Title: Homo sapiens Selenoprotein N (SELENON)

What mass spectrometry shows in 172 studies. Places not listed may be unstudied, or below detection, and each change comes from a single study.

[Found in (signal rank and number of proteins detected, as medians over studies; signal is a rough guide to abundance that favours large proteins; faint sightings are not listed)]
- high-grade glioma [#1000 of 4600 (1 study)]
- skin fibroblasts [#1800 of 7300 (2 studies, 1300 to 2300)]
- lung microvascular endothelial cells [#1500 of 4600 (1 study)]
- germinal vesicle oocytes [#1800 of 6000 (1 study)]
- brain endothelial cells [#2200 of 8500 (1 study)]
- aortic endothelial cells [#2300 of 8600 (1 study)]
- kidney endothelial cells [#2400 of 8500 (1 study)]
- cancer-associated fibroblasts [#2100 of 6400 (1 study)]
- lung endothelial cells [#2500 of 8500 (1 study)]
- liver endothelial cells [#2500 of 8400 (1 study)]
- cardiac endothelial cells [#2700 of 8400 (1 study)]
- blood outgrowth endothelial cells [#2700 of 8300 (1 study)]
- brain organoids (Homo sapiens with Oropouche virus) [#2200 of 5200 (1 study)]
- HUVEC [#2700 of 8500 (3 studies, 2200 to 3400)]
- endothelial colony forming cells [#2800 of 8300 (1 study)]
- 2-cell embryo [#2500 of 6100 (1 study)]
- Flp-In T-REx 293 cells [#2900 of 8300 (1 study)]
- iPSC-derived cardiomyocytes [#3000 of 8800 (2 studies, 2600 to 3500)]
- neural stem cells [#3100 of 8400 (2 studies, 2900 to 3300)]
- iPSC-derived neurons [#3100 of 8100 (3 studies, 1300 to 5700)]
- foreskin fibroblasts [#3300 of 9000 (1 study)]
- liver sinusoidal endothelial cells [#2900 of 6800 (1 study)]
- cardiac microtissue [#2100 of 3300 (1 study)]
- proximal tubular epithelial cells [#2900 of 6400 (1 study)]
- blastocyst [#2800 of 5800 (1 study)]
- iPSC-derived astrocytes [#3100 of 6800 (4 studies, 2100 to 3300)]
- HEK293 Flp-In cells [#3400 of 8400 (1 study)]
- colon cancer cells [#2900 of 6100 (1 study)]
- umbilical vein endothelial cells [#2900 of 5900 (2 studies, 2800 to 3000)]
- SNU-C5 cells (Homo sapiens with Escherichia coli) [#3600 of 9100 (1 study)]
- coronary artery endothelial cells [#2700 of 4800 (1 study)]
- monocyte-derived macrophages [#3000 of 5900 (3 studies, 2100 to 3200)]
- RH36 cells [#2600 of 4300 (1 study)]
- SNU-C5 cells [#3600 of 8000 (1 study)]
- Flp-In 293 cells [#3600 of 7700 (1 study)]
- embryonic stem cells [#3900 of 9000 (3 studies, 3600 to 4600)]
- OV231 cells [#3500 of 7200 (1 study)]
- trophectoderm-like cells [#3800 of 8600 (1 study)]
- induced pluripotent stem cells [#3700 of 8000 (9 studies, middle half 3100 to 4300)]
- neural progenitor cells [#3600 of 7300 (3 studies, 2900 to 3700)]
- T-REx-293 cells [#4000 of 8900 (1 study)]
- embryoid bodies [#4100 of 9500 (1 study)]
- astrocytes [#2900 of 4800 (2 studies, 2500 to 3300)]
- HCT116 cells [#4000 of 8700 (5 studies, 2700 to 5200)]
- cholangiocytes [#3700 of 7500 (1 study)]
- N/TERT-1 keratinocytes [#3600 of 6900 (1 study)]
- dermal microvascular endothelial cells [#3500 of 6500 (1 study)]
- pluripotent stem cells [#3300 of 5600 (1 study)]
- double-positive cells [#3400 of 5800 (1 study)]
- iPSC-derived astrocytes (Homo sapiens with JC polyomavirus) [#3900 of 7600 (1 study)]
- brain microvascular endothelial cells [#3300 of 5300 (3 studies, 2400 to 4200)]
- SH-SY5Y cells [#4200 of 8400 (7 studies, 480 to 5600)]
- lung adenocarcinoma cells [#3900 of 7100 (2 studies, 3600 to 4100)]
- SaOS-2 cells [#3400 of 5400 (2 studies, 2000 to 4700)]
- mesenchymal stem cells [#3600 of 6300 (1 study)]
- dermal fibroblasts [#3500 of 5900 (3 studies, 3000 to 3700)]
- telencephalic organoids [#3600 of 5900 (1 study)]
- cancer cell lines [#3800 of 6600 (1 study)]
- stem cell-derived cerebral organoids [#3500 of 5600 (1 study)]
- CD4+ T cells [#4100 of 7700 (1 study)]
- THP-1 macrophages [#3400 of 5100 (2 studies, 2000 to 4800)]
- astrocytes (Homo sapiens with Human immunodeficiency virus 1 with Severe acute respiratory syndrome coronavirus 2) [#3500 of 5600 (1 study)]
- HAP1 cells [#4200 of 7600 (5 studies, 3400 to 5500)]
- neurons [#3600 of 5800 (1 study)]
- Merkel cell carcinoma xenograft tumor (Homo sapiens with Mus musculus) [#5000 of 11000 (1 study)]
- 1321N1 cells [#5000 of 11000 (1 study)]
- SW480 cells [#4100 of 7200 (2 studies, 2400 to 5700)]
- induced neurons [#4200 of 7600 (3 studies, 3900 to 4300)]
- EA.hy926 cells [#4300 of 7900 (2 studies, 4100 to 4500)]
- skin tumor [#3900 of 6500 (1 study)]
- breast tumor [#3400 of 4900 (1 study)]
- astrocytes (Homo sapiens with Severe acute respiratory syndrome coronavirus 2) [#3700 of 5600 (1 study)]
- fibroblasts [#4300 of 7500 (2 studies, 4000 to 4500)]
- RD cells [#4400 of 7700 (2 studies, 3300 to 5400)]
- MV4-11 cells [#4500 of 8100 (2 studies, 4200 to 4700)]
- MEL202 R625G-DEG cells [#4500 of 7900 (1 study)]
- glioma stem cells [#4600 of 8500 (2 studies, 3300 to 6000)]
- iPSC-derived neural cells [#4600 of 8300 (1 study)]
- esophagus [#4000 of 6000 (1 study)]
- PEO1 cells [#4100 of 6300 (1 study)]
- K029A cells [#4200 of 6600 (1 study)]
- MEG-01 cells [#4500 of 7400 (1 study)]
- D283 Med cells [#5200 of 9600 (1 study)]
- fibroblasts (Homo sapiens with Murine respirovirus) [#4600 of 7300 (1 study)]
- HEK293 cells [#4800 of 8000 (10 studies, middle half 4400 to 5500)]
- WM239A cells [#4600 of 7200 (1 study)]
- A2780 cells [#4700 of 7600 (2 studies, 4600 to 4800)]
- transplanted colon organoids [#4500 of 6700 (1 study)]
- microglia [#4700 of 7200 (1 study)]
- HEK293T cells [#5200 of 9000 (4 studies, 4200 to 6400)]
- hepatic stellate cells [#4400 of 6400 (1 study)]
- LM2 cells [#4700 of 7100 (1 study)]
- THP-1 macrophages (Homo sapiens with Vaccinia virus) [#4700 of 7200 (1 study)]
- LNCaP AI cells [#4600 of 6700 (1 study)]
- U2OS cells [#5400 of 9300 (2 studies, 4000 to 6800)]
- A375 cells [#5200 of 8500 (2 studies, 4900 to 5500)]
- SK-MEL-28 cells [#5900 of 11000 (1 study)]
- Huh7 cells [#4900 of 7400 (3 studies, 3300 to 6100)]
- BT-549 cells [#5000 of 7500 (1 study)]
- iPSC-derived dopaminergic neurons [#5600 of 8800 (1 study)]
- iPSC-derived neuronal cells [#5200 of 7600 (1 study)]
- medulloblastoma [#5300 of 7700 (2 studies, 5000 to 5600)]
- PANC-1 cells [#5400 of 7800 (1 study)]
- kidney tubular epithelial cells [#5900 of 9200 (1 study)]
- medulloblastoma tumor [#5700 of 8300 (1 study)]
- MDA-MB-231 cells [#6100 of 9400 (1 study)]
- PC-3 cells [#6200 of 9000 (1 study)]
- prostate cancer cells [#6700 of 9600 (1 study)]

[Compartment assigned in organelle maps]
- endoplasmic reticulum [MRC-5 cells, U2OS cells, HEK293 cells, THP-1 cells, A549 cells]

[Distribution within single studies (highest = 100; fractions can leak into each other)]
- soft tissue cancer cell lines 100, skin cancer cell lines 95, pleura cancer cell lines 81, urinary tract cancer cells 81, down to haematopoietic and lymphoid cancer cell lines 39
- HCC1569 cells 100, HCC70 cells 86, BT-549 cells 77, HCC1187 cells 70, down to LCC2 cells 50
- HCC2157 cells 100, MDA-MB-468 cells 67, BT-549 cells 58, SUM185PE cells 46, down to MDA-MB-453 cells 31
- liver sinusoidal endothelial cells 100, hepatic stellate cells 36, Kupffer cells 14
- COG-LL-394h cells 100, Kasumi-10 cells 96, NALM-16 cells 91, SUP-B15 cells 88, down to BE-13 cells 13
- astrocytes 100, GIN8 cells 51, GIN31 cells 41, GIN28 cells 21
- astrocytes membranes 100, GIN31 cells membranes 51, GIN8 cells membranes 41

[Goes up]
- BRAF-inhibitor-resistant human A375R melanoma cells selected with PLX4032 vs human A375 melanoma cells | BRAF-inhibitor-resistant A375R vs parental A375, both DMSO-treated | 1.5-fold (n=4)
- primary human brain microvascular endothelial cells | paraquat (100 µM, 24 h) vs untreated | 28-fold (n=3)
- embryoid bodies differentiated from human hi12 iPSCs vs human hi12 induced pluripotent stem cells | embryoid bodies vs iPSCs | 1.4-fold (n=3)
- H9 human embryonic stem cells differentiating into induced neurons by NGN2 induction | day 2 vs day 0 of neuronal differentiation | 1.5-fold (n=2)
- human KOLF2.1J iPSCs differentiated into neurons in culture | day 3 of neuronal differentiation vs undifferentiated iPSCs | 1.7-fold (n=5)
- monocyte-derived myeloid cells from healthy human blood donors | CAF-induced MDSC vs immature dendritic cells | quantified only in CAF-induced MDSC (n=3)
- human OCI-Ly18 diffuse large B cell lymphoma cells | EZH2 inhibitor vs DMSO | 1.7-fold (n=4)
- human OCI-Ly18 diffuse large B cell lymphoma cells | DOT1L inhibitor plus EZH2 inhibitor vs DMSO | 1.6-fold (n=4)
- human pancreatic ductal adenocarcinoma cells | JWJ-01-306 (5 days) vs DMSO | 1.6-fold (n=3)
- human induced pluripotent stem cell-derived retinal pigment epithelium monolayers | 48 h after enzymatic dissociation vs undissociated monolayer | 1.6-fold (n=3)

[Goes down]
- human A375 melanoma cells | CR-1-31-B (10 nM, 36 h) vs DMSO | 1.6-fold (n=4)
- BRAF-inhibitor-resistant human A375R melanoma cells selected with PLX4032 | CR-1-31-B (10 nM, 36 h) vs DMSO | 1.9-fold (n=4)
- human A549 cells | PR8 wild-type influenza A virus infection vs mock | 1.5-fold (n=6)
- brain organoids derived from human induced pluripotent stem cells | prototypic OROV BeAn infection vs mock | 3.5-fold (n=3)
- brain organoids derived from human induced pluripotent stem cells | novel reassortant OROV infection vs mock | 3.9-fold (n=3)
- human cerebral organoids derived from stem cells | day 70 vs day 0 of differentiation | 2.3-fold (n=4)
- human cerebral organoids derived from stem cells | day 120 vs day 0 of differentiation | 2.1-fold (n=4)
- differentiated epithelial cells of human colon organoids grown in vitro vs stem cells of human colon organoids grown in vitro | differentiated cells vs stem cells | 1.9-fold (n=3)
- human neural stem cells differentiated in culture for 14 days vs human neural stem cells in culture | 14 days of differentiation (PBS) vs undifferentiated | 1.6-fold (n=3)
- patient-derived GNS166 glioma stem cells cultured as adherent neural stem cell cultures | 5 µM FRB56 vs untreated | 1.5-fold (n=4)
- human HEK293 cells | BI03058451 (1 µM, 24 h) vs DMSO | 1.6-fold (n=3)
- human HEK293 cells | cycloheximide (100 µg/ml, 24 h) vs DMSO | 1.6-fold (n=3)
- human HEK293 cells | CC-885 (1 µM, 24 h) vs DMSO | 1.7-fold (n=3)
- human HMC3 microglial cells | Torin2 (24 h) vs DMSO | 1.5-fold (n=3)
- proliferative early-passage human IMR90 lung fibroblasts | serum starvation (0.01% FBS, 1 day) vs complete medium | 1.7-fold (n=3)
- induced hepatocytes differentiated from human iPSCs in culture vs human induced pluripotent stem cells | induced hepatocytes vs iPSCs, both control | 1.9-fold (n=5)
- H9 human embryonic stem cells differentiating into induced neurons by NGN2 induction | day 12 vs day 0 of neuronal differentiation | 1.3-fold (n=2)
- human induced pluripotent stem cells differentiated into keratinocytes in culture | day 17 of differentiation vs day 0 | 3.6-fold (n=5)
- human KOLF2.1J iPSCs differentiated into neurons in culture | day 14 of neuronal differentiation vs undifferentiated iPSCs | 1.6-fold (n=5)
- human KOLF2.1J iPSCs differentiated into neurons in culture | day 28 of neuronal differentiation vs undifferentiated iPSCs | 2.1-fold (n=5)
- human K029A melanoma cells | chronic BRAF-inhibitor resistant vs parental, both DMSO-treated | 2.2-fold (n=3)
- immortalized human KM155C25 skeletal muscle satellite cells | differentiation day 4 (96 h) vs proliferating myoblasts (day -1) | 1.5-fold (n=3)
- fresh-frozen tumour tissue from patients with liver or bile duct cancers | hepatocellular carcinoma vs intrahepatic cholangiocarcinoma on normal liver | 8.9-fold (n=6)
- human MEG-01 megakaryoblastic cells | wild-type FLI1 overexpression vs empty vector | 1.7-fold (n=4)
- human NCI-H660 cells | compound T (48 h) vs DMSO | 1.7-fold (n=3)
- human PANC-1 pancreatic cancer cells | RMC-7977 (168 h) vs DMSO | 1.7-fold (n=3)
- human PC-3 prostate cancer cells | β-boswellic acid (50 µM, 48 h) vs untreated | 2.6-fold (n=3)
- human RPE1 cells arrested in G1 with palbociclib | enlarged cells vs contact-inhibited cells, both in palbociclib for 6 days | 1.3-fold (n=3)
- human SH-SY5Y neuroblastoma cells | differentiation for 10 days vs undifferentiated, wild type | 2.3-fold (n=3)
- human SW1222 colorectal cancer cells | hypoxia vs normoxia, both at pH 6.4 | 2.5-fold (n=3)
- human SW1222 colorectal cancer cells | acidic pH 6.4 vs pH 7.4, both in hypoxia | 2.3-fold (n=3)
- PMA-differentiated human THP-1 cells expressing dCas9-KRAB (CRISPRi) | LPS (100 ng/ml, 8 h) vs unstimulated | 2-fold (n=6)
- primary human umbilical vein endothelial cells (HUVEC) cultured in vitro | 1 mM glyoxal (48 h) vs untreated | 2.1-fold (n=4)
- tissue-engineered human veins | reconditioning with whole blood vs decellularized | 1.8-fold (n=15)
- human VL-17A cells (HepG2 derivative overexpressing alcohol dehydrogenase and CYP2E1) | 100 mM ethanol for 48 h vs untreated | 1.6-fold (n=5)

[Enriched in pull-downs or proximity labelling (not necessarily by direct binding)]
- anti-FLAG pull-downs from human HEK Flp-In T-REx 293 cells | N-terminally FLAG-HA-tagged FAM98B pull-down vs parental cells without construct | 2.3-fold (n=3)
- GFP-Trap pull-downs from lentivirally transduced human HUVECs | mEGFP-SEC22B pull-down vs mEGFP alone pull-down | quantified only in SEC22B-GFP (n=3)

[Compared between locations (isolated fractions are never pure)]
- Homo sapiens | cancer-associated fibroblasts vs cancer cell lines | 2.5-fold higher (n=3)
- Homo sapiens | immortalized HCMEC/D3 cells vs primary HBMVEC | 2.6-fold lower (n=3)
- Homo sapiens | hiPS cells vs HEK293 cells, both carrying inducible KRAB-dCas9 | 4.2-fold higher (n=3)
- Homo sapiens iPSC-derived cortical neurons | neurites vs somata, wild-type ZNF804A | 2.7-fold higher (n=5)
- human neural stem cells | nucleus vs cytosol | 1.7-fold higher (n=4)
- Homo sapiens | hSYN1::dTomato+ neurons vs SOX2::EGFP+ progenitors at day 40 | 1.6-fold lower (n=3)
- Homo sapiens | hSYN1::dTomato+ neurons vs SOX2::EGFP+ progenitors at day 60 | 1.5-fold lower (n=3)
- Homo sapiens | hSYN1::dTomato+ neurons vs SOX2::EGFP+ progenitors at day 90 | 1.5-fold lower (n=3)
- Homo sapiens | hSYN1::dTomato+ neurons vs SOX2::EGFP+ progenitors at day 120 | 1.4-fold lower (n=3)

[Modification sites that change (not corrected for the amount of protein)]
- S13 phosphorylation (Q9NZV5): human cardiac myocytes (HCM) in culture | 10% serum (10 min) vs untreated | 2.1-fold higher (n=4)
- S13 phosphorylation (Q9NZV5): human RPE1 epithelial cells | DYRK1B-SFB overexpression (doxycycline, 36 h) vs DYRK1B control line | 1.4-fold higher (n=2)